== Small molecules in whole saliva of healthy human adults (HILIC LC-MS, negative mode) ==

Whole saliva from healthy adults, who served as uninfected controls in a study of oral metabolism in HIV, was extracted with methanol. It was profiled by untargeted hydrophilic-interaction LC-MS on an Orbitrap in negative ion mode. Compounds were identified by matching mass and fragmentation spectra to libraries, so names are putative.

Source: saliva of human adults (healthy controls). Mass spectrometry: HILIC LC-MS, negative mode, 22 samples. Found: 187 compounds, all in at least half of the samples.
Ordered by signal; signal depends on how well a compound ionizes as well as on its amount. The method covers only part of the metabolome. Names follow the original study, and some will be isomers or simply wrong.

Uric acid; Pantothenic acid; N-Undecanoylglycine; Theophylline; N-Acetylneuraminic acid; Sulfate; Lactic acid; Mannitol; 6-Hydroxyhexanoic acid; Pyruvic acid; Phenylalanine; Ricinoleic acid; Maltose; Glutamic acid; Threonyl-phenylalanine; 3-Phenyllactic acid; Taurine; Acetophenone; Saccharin; 2-Hydroxyglutaric acid; Azelaic acid; Succinic acid; Glyceric acid; Stearic acid.
Pyroglutamic acid; Threonic acid; Ketoleucine; Phosphate; Tyrosine; Hydroxyphenyllactic acid; D-Glutamine; Leucine; Linoelaidic acid; 2-Hydroxyvaleric acid; Citraconic acid; 3-Hydroxybutyric acid; 2-Oxoglutaric acid; 9,12,13-TriHOME; Glycylproline; p-Cresol sulfate; Xanthine; Arabitol; Citrulline; 12-HETE; Arachidonic acid; Fucose; Glycyl-Phenylalanine; Inosine.
Malic acid; Methylacetoacetic acid; Arginine; Citric acid; Uridine; Suberic acid; 2-Hydroxystearic acid; Glutaric acid; Tryptophan; N-Acetylaspartic acid; 15(16)-EpODE; Estrone sulfate; Dehydroacetic acid; Ornithine; Histidine; Aspartic acid; alpha-Linolenic acid; Dimorphecolic acid; Benzoic acid; Phenylalanylphenylalanine; Terephthalic acid; Xylulose; 16-Hydroxyhexadecanoic acid; LPE 16:0.
Myristic acid; LPC 15:0; Undecanedioic acid; N-Linoleoyl GABA; Palmitic acid; Proline; Hydrocinnamic acid; Pyrophosphate; Salicylic acid; Glycerol 3-phosphate; Allantoin; N-Acetylleucine; Monoisobutyl phthalate; N-Acetylphenylalanine; gamma-Glutamylleucine; Docosahexaenoic acid; Oleic acid; Thymine; Serine; 9-Methyluric acid; Dihydrothymine; LPE 18:1; Guanosine; Aminoadipic acid.
Hippuric acid; 2-Oxobutanoic acid; 5-Aminopentanoic acid; Lauric acid; Mevalonic acid; Orotic acid; 2-Methylbenzoic acid; Quinic acid; Adipic acid; Glycylleucine; Fumaric acid; Cinnamic acid; Palmitoleic acid; Glucose 6-phosphate; Glycerophosphocholine; Lactitol; Indoleacetic acid; Arabinonic acid; Dodecanedioic acid; LPE 20:4; Thymidine; Gluconic acid; Testosterone sulfate; Xylulose 5-phosphate.
Theanine; N-Acetylglutamic acid; Calcitriol; Cytidine; Chlorogenic acid; Gentisic acid; Naringenin; 3-Isopropylmalic acid; Xanthosine; 3-Dehydrocarnitine; LPE 18:2; CAR 5:0; 11-Eicosenoic acid; Nicotinic acid; Phenylacetylglutamine; Uracil; Catechol; p-Cresol; Deoxyinosine; 3-Hydroxysebacic acid; Docosapentaenoic acid; EPA; cis-Aconitic acid; N-Acetylmethionine.
LPE 22:5; Lysine; Adenine; Heptadecanoic acid; 3-Oxohexadecanoic acid; 5-Hydroxyindoleacetic acid; MG 18:1; Carnosine; Androsterone sulfate; 10,16-Dihydroxyhexadecanoic acid; FA 20:3; Myristoleic acid; 15-Keto-13,14-dihydroprostaglandin A2; Hexadecanedioic acid; UMP; 3-Oxotetradecanoic acid; Panthenol; Nonanoic acid; Coutaric acid; GMP; Pimelic acid; Adenosine; LPC 14:0; gamma-Glutamyltyrosine.
cis,cis-Muconic acid; Glycocholic acid; Aspartame; Daidzein; LPE 20:3; Ascorbic acid; Esculetin; CAR 3:0; Cysteine-glutathione disulfide; 3'-AMP; LPE 22:4; Deoxycholic acid 3-glucuronide; Triclosan; Luteolin; LPA 16:0; Prostaglandin E2; Biotin; FA 20:2; LPA 18:2.

Uric acid, the main small-molecule antioxidant of saliva, ranks near the top. It is joined by pantothenic acid, by lactic acid, which oral bacteria produce in large amounts by fermentation, and by its precursor pyruvic acid. Compounds from food and personal care, such as theophylline, saccharin and the toothpaste antimicrobial triclosan, also appear, reflecting what enters the mouth.